Title: DNA topoisomerase 2-alpha (TOP2A) in Sus scrofa

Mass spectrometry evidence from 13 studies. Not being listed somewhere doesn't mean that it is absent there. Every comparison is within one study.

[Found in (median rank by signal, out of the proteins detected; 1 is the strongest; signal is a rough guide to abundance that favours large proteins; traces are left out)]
granulosa cells [rank 420 of 3700 (2 studies, 300 to 530)]
WSL cells [rank 650 of 3300 (2 studies, 400 to 890)]
pancreatic ductal organoids [rank 1100 of 8300 (1 study)]
lung [rank 1600 of 6100 (1 study)]
anterior pituitary cells [rank 1800 of 6400 (1 study)]
peripheral blood mononuclear cells [rank 1300 of 2800 (1 study)]
duodenum [rank 1500 of 3500 (1 study)]
ileum [rank 1400 of 3300 (1 study)]
cecum [rank 1600 of 3500 (1 study)]
proximal colon [rank 1800 of 3500 (1 study)]
stomach fundus [rank 1500 of 2400 (1 study)]
liver [rank 2400 of 5600 (1 study)]
jejunum [rank 2000 of 3500 (1 study)]
pancreas [rank 3000 of 6000 (1 study)]
distal colon [rank 2200 of 3200 (1 study)]

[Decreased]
satellite cells isolated from skeletal muscle of 3-day-old pigs and expanded in culture; differentiated vs proliferating, DMD: quantified only in DMD proliferating (n=4)

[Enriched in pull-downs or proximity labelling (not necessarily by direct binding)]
anti-GFP pull-downs from wild boar lung-derived WSL cells; GFP-BANF1 pull-down vs GFP alone, mock-infected: 59x (n=3)
anti-GFP pull-downs from porcine WSL cells; pI73R-GFP pull-down vs GFP alone, non-infected cells: quantified only in pI73R-GFP (n=3)